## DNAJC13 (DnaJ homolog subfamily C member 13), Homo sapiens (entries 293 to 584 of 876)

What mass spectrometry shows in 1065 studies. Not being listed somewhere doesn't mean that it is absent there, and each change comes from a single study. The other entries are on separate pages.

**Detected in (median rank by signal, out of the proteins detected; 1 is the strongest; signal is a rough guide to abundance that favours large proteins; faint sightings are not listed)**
- umbilical vein endothelial cells: #1600 of 5600 (4 studies, 1300 to 1800)
- trophectoderm stem cells: #1200 of 3000 (1 study)
- 22Rv1 cells: #1600 of 5200 (7 studies, 690 to 2500)
- U-937 cells: #1700 of 6100 (4 studies, 560 to 2100)
- AsPC-1 cells: #1600 of 5300 (2 studies, 1000 to 2100)
- adipocytes: #1300 of 3700 (2 studies, 630 to 2000)
- gingival fibroblasts (Homo sapiens with Human alphaherpesvirus 1): #1600 of 5200 (1 study)
- THP-1 macrophages: #1600 of 5200 (8 studies, middle half 1300 to 2100)
- colorectal cancer organoids: #1800 of 6300 (2 studies, 1400 to 2100)
- memory T cells: #1600 of 5500 (1 study)
- monocyte-derived macrophages: #1400 of 4300 (9 studies, middle half 960 to 1700)
- HT-29 cells: #1900 of 7500 (5 studies, 960 to 3800)
- endothelial colony forming cells: #2000 of 8300 (1 study)
- podocytes: #1200 of 2900 (1 study)
- monocyte-derived mature dendritic cells (Homo sapiens with Human alphaherpesvirus 2): #1400 of 3900 (1 study)
- CCRF-CEM cells: #1300 of 3600 (1 study)
- U2OS cells: #1600 of 5000 (19 studies, middle half 1100 to 2200)
- ovarian carcinoma: #1500 of 4400 (1 study)
- SK-MEL-239 cells: #1500 of 4700 (1 study)
- MM.1S cells: #1700 of 5600 (8 studies, middle half 1500 to 2200)
- BT40 cells: #1500 of 4600 (1 study)
- A431 cells: #2000 of 7900 (3 studies, 1800 to 2400)
- kidney endothelial cells: #2100 of 8500 (1 study)
- bone marrow mesenchymal progenitor cells: #1300 of 3500 (1 study)
- lung adenocarcinoma cells: #1900 of 7100 (2 studies, 1600 to 2200)
- skull: #1500 of 4200 (2 studies, 1400 to 1600)
- Burkitt lymphoma tumor: #1600 of 4900 (1 study)
- Mono-Mac-6 cells: #1700 of 6000 (1 study)
- colon cancer cells: #1800 of 6100 (1 study)
- A431/CCKBR cells: #1300 of 3500 (1 study)
- bone marrow reticulocytes: #940 of 1700 (1 study)
- RKO cells: #1800 of 6500 (6 studies, 1600 to 2700)
- T47D cells: #1500 of 4300 (8 studies, middle half 1100 to 2200)
- ML-2 cells: #1700 of 5800 (1 study)
- cortical organoids: #1600 of 4900 (3 studies, 560 to 2500)
- monocyte-derived mature dendritic cells: #1400 of 3900 (1 study)
- PLB-985 cells: #1800 of 5900 (1 study)
- HPAF-II cells: #1200 of 2700 (3 studies, 1200 to 1800)
- iPSC-derived myoblasts: #1700 of 5700 (1 study)
- cardiac endothelial cells: #2100 of 8400 (1 study)
- A549 cells: #1900 of 6900 (21 studies, middle half 1400 to 2500)
- mature monocyte-derived dendritic cells (Homo sapiens with human herpesvirus 1): #1400 of 3800 (1 study)
- OE33 cells: #1600 of 4600 (2 studies, 1400 to 1700)
- U1 cells (Homo sapiens with Human immunodeficiency virus 1): #1900 of 6400 (1 study)
- lung endothelial cells: #2100 of 8500 (1 study)
- iPSC-derived astrocytes: #1900 of 6800 (4 studies, 820 to 2500)
- KGN cells: #1500 of 4100 (3 studies, 1100 to 2200)
- N/TERT keratinocytes: #1600 of 4700 (1 study)
- SD-1 cells: #1800 of 5700 (1 study)
- OECM-1 cells: #1900 of 6700 (1 study)
- OVCAR-8 cells: #1800 of 6300 (2 studies, 640 to 3100)
- blood outgrowth endothelial cells: #2100 of 8300 (1 study)
- PC-3 cells: #1800 of 5800 (10 studies, middle half 1400 to 2400)
- MCF10A cells: #1900 of 6800 (6 studies, 460 to 3300)
- SIG-M5 cells: #1800 of 5800 (1 study)
- Huh7 cells: #2000 of 7500 (8 studies, middle half 1200 to 3100)
- enteroids: #1900 of 6300 (1 study)
- brain endothelial cells: #2200 of 8500 (1 study)
- MKL-1 cells (Homo sapiens with Merkel cell polyomavirus): #1500 of 3900 (1 study)
- coronary artery smooth muscle cells: #1400 of 3600 (2 studies, 1200 to 1600)
- MNT-1 cells: #1800 of 5800 (2 studies, 1000 to 2500)
- mature monocyte-derived dendritic cells (Homo sapiens with human herpesvirus 2): #1500 of 3800 (1 study)
- KG-1a cells: #1800 of 6000 (1 study)
- soleus muscle: #1800 of 5800 (1 study)
- medulloblastoma: #2100 of 7700 (2 studies, 1700 to 2500)
- BJ fibroblasts: #1200 of 2500 (1 study)
- HEL92.1.7 cells: #1800 of 5800 (1 study)
- monocyte-derived dendritic cells: #1100 of 2100 (1 study)
- MM6 cells: #1800 of 5900 (1 study)
- pancreatic neuroendocrine neoplasm: #2000 of 7000 (1 study)
- vertebra bone marrow: #1800 of 5400 (1 study)
- EOL-1 cells: #1800 of 5900 (1 study)
- MCF7-TR cells: #1300 of 3100 (1 study)
- intestinal epithelial cell monolayers: #1800 of 5500 (1 study)
- MelJuSo cells: #1700 of 5000 (2 studies, 1200 to 2200)
- SNU-387 cells: #1900 of 6300 (2 studies, 480 to 3300)
- skull bone marrow: #1600 of 4300 (1 study)
- liver endothelial cells: #2200 of 8400 (1 study)
- Capan-2 cells: #1700 of 4900 (1 study)
- low-grade serous ovarian carcinoma cell lines: #1800 of 5500 (1 study)
- NCI-H1650 cells: #1400 of 3300 (1 study)
- HMy2.C1R cells: #2100 of 7700 (1 study)
- induced pluripotent stem cells: #2100 of 7500 (16 studies, middle half 1800 to 2900)
- DAOY cells: #1900 of 5900 (2 studies)
- iPSC-derived dopaminergic neurons: #2300 of 8800 (1 study)
- T-REx-293 cells: #2100 of 7100 (2 studies, 1200 to 3000)
- LX-2 cells: #2100 of 7300 (2 studies, 1700 to 2500)
- sperm: #1700 of 5000 (4 studies, 230 to 3000)
- Jurkat cells: #2000 of 6500 (14 studies, middle half 1800 to 2800)
- SKOV3-IP1 cells: #2000 of 6300 (1 study)
- differentiated neural progenitor cells: #1900 of 5900 (1 study)
- microglia: #2100 of 7200 (1 study)
- Calu-3 cells: #2100 of 7400 (2 studies, 1800 to 2500)
- OCI-AML5 cells: #1900 of 5900 (1 study)
- LN-18 cells: #1200 of 2300 (1 study)
- MD55A3 cells: #2200 of 7700 (1 study)
- monocyte-derived mature dendritic cells (Homo sapiens with Human alphaherpesvirus 1): #1600 of 3900 (1 study)
- Caco-2 cells: #1700 of 4900 (6 studies, 540 to 2700)
- CD8+ T cells: #1300 of 2800 (2 studies, 800 to 1800)
- aortic endothelial cells: #2000 of 6100 (2 studies, 1700 to 2200)
- cytotrophoblast progenitor cells: #1400 of 2900 (1 study)
- EA.hy926 cells: #2200 of 7900 (2 studies, 2100 to 2300)
- SUM159PT cells: #1900 of 5600 (5 studies, 270 to 2900)
- breast tumor: #1700 of 4600 (5 studies, 890 to 2800)
- adrenal medulla: #1200 of 2400 (1 study)
- colon mucosa: #1700 of 4600 (2 studies, 1300 to 2100)
- meningioma: #1000 of 1600 (2 studies, 690 to 1300)
- thoracic aorta: #2100 of 6800 (1 study)
- bronchial epithelial cells: #1900 of 5500 (1 study)
- HT-1080 cells: #1800 of 5000 (5 studies, 510 to 2300)
- peripheral blood leukocytes: #1600 of 4100 (1 study)
- olfactory neuroepithelial cells: #1400 of 2900 (1 study)
- occipital artery: #1700 of 4200 (1 study)
- HL-60 cells: #1900 of 5500 (4 studies, 1500 to 2700)
- myoblasts: #1500 of 3400 (1 study)
- OCI-AML2 cells: #1900 of 5200 (2 studies, 1800 to 2000)
- LM3 cells: #1900 of 5300 (1 study)
- NCH82 cells: #1300 of 2600 (1 study)
- coronary artery endothelial cells: #1500 of 3400 (2 studies, 1300 to 1700)
- Ishikawa cells: #2200 of 6800 (1 study)
- U251 cells: #1900 of 5400 (3 studies, 1400 to 2600)
- Panc-1 cells: #2100 of 6600 (5 studies, 910 to 3300)
- stem cell-derived cardiomyocyte aggregates: #1600 of 4000 (1 study)
- UMRC-2 cells: #1300 of 2400 (1 study)
- OV231 cells: #2200 of 7200 (1 study)
- lung tumor: #1800 of 4700 (5 studies, 460 to 4400)
- bronchial epithelial cells (Homo sapiens with Severe acute respiratory syndrome-related coronavirus): #1900 of 5400 (1 study)
- VCaP cells: #2100 of 6300 (2 studies, 1500 to 2700)
- OVCAR-3 cells: #2500 of 8700 (2 studies, 1800 to 3100)
- myoblasts (Homo sapiens with Zika virus): #1500 of 3300 (1 study)
- MDA-MB-231 cells: #1800 of 4900 (28 studies, middle half 1200 to 2300)
- HCT-15 cells: #1900 of 5400 (1 study)
- adrenal gland: #2100 of 6300 (3 studies, 2000 to 2300)
- WI-38 cells: #1300 of 2500 (1 study)
- trophoblast stem cells: #1900 of 5200 (2 studies, 770 to 3100)
- prostate cancer organoids: #2200 of 7100 (1 study)
- monocytes: #1400 of 3000 (3 studies, 700 to 1500)
- RPTEC/TERT1 cells: #1500 of 3300 (2 studies, 1500 to 1600)
- HFF-1 cells: #1800 of 4700 (4 studies, 670 to 2600)
- brain: #2000 of 5700 (2 studies, 1800 to 2300)
- iPSC-derived cardiomyocytes: #2100 of 6000 (7 studies, 1200 to 4100)
- tear fluid: #1500 of 3200 (2 studies, 1100 to 2000)
- ileum: #1600 of 3500 (1 study)
- Ramos cells: #2000 of 5500 (4 studies, 1100 to 2700)
- lung microvascular endothelial cells: #1800 of 4600 (1 study)
- SK-BR-3 cells: #2000 of 5600 (3 studies, 550 to 2500)
- oral squamous cell carcinoma tissue: #1100 of 1700 (1 study)
- Huh1 cells: #2100 of 5900 (2 studies, 610 to 3500)
- THP-1 cells (Homo sapiens with Semliki Forest virus): #1900 of 4900 (1 study)
- colon organoids: #2000 of 5400 (2 studies, 660 to 3300)
- infected red blood cells (Plasmodium falciparum with Homo sapiens): #1200 of 1900 (1 study)
- kidney tubules: #1900 of 5000 (1 study)
- bronchial epithelial cells (Homo sapiens with Severe acute respiratory syndrome coronavirus 2): #2000 of 5400 (1 study)
- A2780 cells: #2300 of 7300 (3 studies, 1600 to 3000)
- RPE1 cells: #1700 of 3800 (4 studies, 1200 to 2200)
- HSMM-C3 cells: #1800 of 4100 (1 study)
- RH36 cells: #1800 of 4300 (1 study)
- HMC3 cells: #2500 of 8100 (2 studies, 2000 to 2900)
- pancreatic stroma: #2000 of 5300 (1 study)
- KG-1 cells: #2100 of 6000 (1 study)
- HCT116 cells: #2200 of 6100 (22 studies, middle half 1800 to 2700)
- mature monocyte-derived dendritic cells: #1700 of 3800 (1 study)
- melanoma: #2400 of 7300 (3 studies, 670 to 3000)
- hTERT-BJ-5ta fibroblasts: #1300 of 2300 (1 study)
- breast: #2100 of 5900 (3 studies, 1700 to 2500)
- HBEC3-KT cells: #1900 of 4600 (1 study)
- 3D bone model: #1600 of 3300 (1 study)
- DLD-1 cells: #2400 of 7800 (4 studies, 1500 to 4700)
- circulating osteoprogenitor cells: #1500 of 2900 (1 study)
- exocrine pancreas parenchyma: #2100 of 5900 (1 study)
- bone marrow leukemic blasts: #1300 of 2200 (1 study)
- conventional CD4+ T cells: #1500 of 3000 (1 study)
- medulloblastoma tumor: #2500 of 8300 (1 study)
- neuroblastoma cells: #1700 of 3800 (1 study)
- pancreatic ductal adenocarcinoma xenograft (Homo sapiens with Mus musculus): #1500 of 2800 (1 study)
- UT-7 cells: #2100 of 5900 (1 study)
- prostate cancer cells: #2600 of 8400 (2 studies, 2000 to 3100)
- HCA2 fibroblasts: #1200 of 2000 (1 study)
- KM12 cells: #2100 of 5500 (2 studies, 1800 to 2400)
- QH cells: #1700 of 3500 (1 study)
- perirhinal cortex: #2000 of 4900 (1 study)
- pancreatic cancer cells: #2200 of 6300 (3 studies, 120 to 2300)
- lymph node: #1300 of 2000 (1 study)
- H1975 cells: #1500 of 3000 (1 study)
- AML cells: #2200 of 5800 (4 studies, 710 to 3100)
- RS4;11 cells: #2200 of 5800 (1 study)
- H441 cells: #2500 of 7600 (3 studies, 1400 to 2500)
- SK-N-BE(2) cells: #2300 of 6600 (2 studies, 2200 to 2400)
- visceral adipose tissue: #1400 of 2400 (2 studies, 1200 to 1600)
- iPSC-derived podocytes: #1700 of 3400 (1 study)
- cerebral organoids: #2200 of 5700 (8 studies, middle half 1400 to 2300)
- iPSC-derived cortical neurons: #2100 of 5500 (2 studies, 350 to 3900)
- T cells: #1900 of 4400 (5 studies, 1600 to 3000)
- gingival crevicular fluid (Homo sapiens with microbial community): #1400 of 2500 (1 study)
- MFM223 and MDA-MB-231 cells: #2400 of 6900 (1 study)
- ascending colon: #1400 of 2300 (1 study)
- regulatory T cells: #1600 of 3100 (1 study)
- OMM2.3 cells: #1700 of 3300 (1 study)
- OV81.2 cells: #2500 of 7200 (1 study)
- SK-N-SH cells (Homo sapiens with West Nile virus): #1700 of 3200 (1 study)
- paraganglioma: #1700 of 3500 (1 study)
- internal thoracic artery endothelial cells: #1600 of 3000 (1 study)
- MOLM-13 cells: #2200 of 5800 (3 studies, 1600 to 3200)
- CD3+ T cells: #1600 of 3100 (1 study)
- liver: #2000 of 4700 (15 studies, middle half 1600 to 2300)
- urothelial tumoroids: #1800 of 3800 (1 study)
- CA1 region of hippocampus: #2200 of 5300 (1 study)
- neural progenitor cells: #2600 of 7500 (2 studies, 1300 to 3800)
- IMR-90 cells: #2600 of 7500 (1 study)
- SK-MEL-147 cells: #2600 of 8000 (1 study)
- H1299 cells: #2600 of 7300 (3 studies, 1600 to 2800)
- BE(2)-C cells: #2600 of 7400 (1 study)
- SK-N-SH cells: #1700 of 3300 (1 study)
- brown adipocytes: #1700 of 3100 (1 study)
- RD cells: #2700 of 7700 (2 studies, 2100 to 3200)
- CD8+ CAR-T cells: #2400 of 6400 (1 study)
- MOLT-4 cells: #2300 of 5600 (2 studies, 1800 to 2800)
- cholangiocytes: #2600 of 7500 (1 study)
- NCI-H660 cells: #2900 of 9500 (1 study)
- T-ALL cells: #2600 of 7500 (1 study)
- leukemic stem/progenitor cells: #2700 of 7800 (1 study)
- SiHa cells (Homo sapiens with Human papillomavirus type 16): #1900 of 3900 (1 study)
- SW1463 cells: #2800 of 8600 (1 study)
- carotid atherosclerotic plaque: #2000 of 4400 (1 study)
- skeletal muscle fibers: #1500 of 2400 (1 study)
- SK-N-SH cells (Homo sapiens with Japanese encephalitis virus): #1700 of 3200 (1 study)
- MV4-11 cells: #2500 of 6700 (5 studies, 1600 to 3200)
- liver metastasis: #2600 of 7000 (1 study)
- LNCaP cells: #2400 of 6300 (5 studies, 690 to 3400)
- HAP1 cells: #2600 of 7100 (11 studies, middle half 2100 to 3000)
- kidney: #1900 of 3900 (5 studies, 330 to 2000)
- colon goblet cells: #2500 of 6800 (1 study)
- urothelial tumor cells: #1900 of 3700 (1 study)
- platelets: #1800 of 3500 (4 studies, 1100 to 2400)
- AC16 cells: #2500 of 6500 (2 studies, 2200 to 2700)
- SK-N-BE(2) cells (Homo sapiens with Human alphaherpesvirus 3): #2300 of 5600 (1 study)
- pluripotent stem cells: #2300 of 5600 (1 study)
- hepatic progenitor cells: #1800 of 3400 (1 study)
- OVSAHO cells: #2200 of 5000 (1 study)
- colon: #2100 of 4400 (5 studies, 580 to 2300)
- oral squamous cell carcinoma: #2100 of 4600 (1 study)
- colorectal tumor: #2200 of 5100 (4 studies, 1900 to 3100)
- iPSC-derived neurons: #2700 of 7500 (4 studies, 2100 to 3000)
- bile duct: #2100 of 4600 (1 study)
- hippocampus: #2200 of 4700 (2 studies, 2000 to 2300)
- anterior lens capsule: #2400 of 5500 (1 study)
- limbal epithelial stem cells: #2100 of 4100 (1 study)
- NIH:OVCAR-3 cells: #2300 of 4900 (1 study)
- LGG275 astrocytoma cells: #2400 of 5300 (1 study)
- HEK293T cells: #2600 of 6300 (26 studies, middle half 2300 to 3100)
- neural stem cells: #3000 of 8400 (2 studies)
- thyroid gland: #2100 of 4100 (2 studies, 1700 to 2500)
- intrahepatic cholangiocarcinoma cell lines: #1700 of 2700 (1 study)
- hepatocytes: #2400 of 5100 (3 studies, 2000 to 2700)
- IGROV1 cells: #2400 of 5200 (1 study)
- SK-HEP-1 cells: #2000 of 3600 (1 study)
- HEK293 cells: #2800 of 7200 (25 studies, middle half 1800 to 3900)
- mobilized peripheral blood CD34+ cells: #3000 of 8300 (1 study)
- HK-2 cells (Homo sapiens with Severe acute respiratory syndrome coronavirus 2): #2200 of 4300 (1 study)
- intestinal organoid monolayers (Homo sapiens with microbial community): #2700 of 6300 (1 study)
- PeTa cells: #2000 of 3700 (1 study)
- aortic smooth muscle cells: #2400 of 5300 (1 study)
- iris: #1800 of 2800 (1 study)
- OMM2.5 cells: #2000 of 3400 (1 study)
- PEO1 cells: #2700 of 6300 (1 study)
- kidney organoids: #2200 of 4200 (1 study)
- SK-OV-3 cells: #2400 of 4900 (2 studies, 1700 to 3000)
- NBL-S cells: #2100 of 3900 (1 study)
- chronic lymphocytic leukemia cells: #2100 of 3800 (3 studies, 2100 to 2300)
- NCI-H292 cells: #2700 of 6000 (1 study)
- ABC-1 cells: #2000 of 3300 (1 study)
- ERα-CALUX cells: #2400 of 4700 (1 study)
- OPM-2 cells: #3100 of 8100 (1 study)
- stem cell-derived cerebral organoids: #2600 of 5600 (1 study)
- KURAMOCHI cells: #2500 of 5100 (1 study)
- SW480 cells: #2900 of 6900 (7 studies, 1200 to 3600)
- meninges: #2000 of 3100 (1 study)
- HK-2 cells: #2400 of 4600 (2 studies, 2000 to 2800)
- hepatocyte-like cells: #2000 of 3300 (1 study)
- pancreas: #2800 of 6200 (3 studies, 1500 to 3700)
- adipose-derived stem cells: #2000 of 3100 (1 study)
- neuroepithelial stem cells: #2000 of 3200 (1 study)
- RCC4 cells: #2900 of 6300 (1 study)
- HepG2 cells: #2800 of 6200 (19 studies, middle half 1900 to 3700)
- CD4+ CAR-T cells: #2600 of 5100 (1 study)
- WPMY-1 cells: #2000 of 3100 (1 study)
- exocrine pancreas: #3000 of 6700 (1 study)
- induced hepatocytes: #2800 of 5900 (1 study)
- ACHN cells: #2100 of 3400 (1 study)
- differentiated neurons: #2100 of 3200 (1 study)
- Caki-1 cells: #2100 of 3400 (1 study)
- head and neck squamous cell carcinoma tumor: #3500 of 9200 (1 study)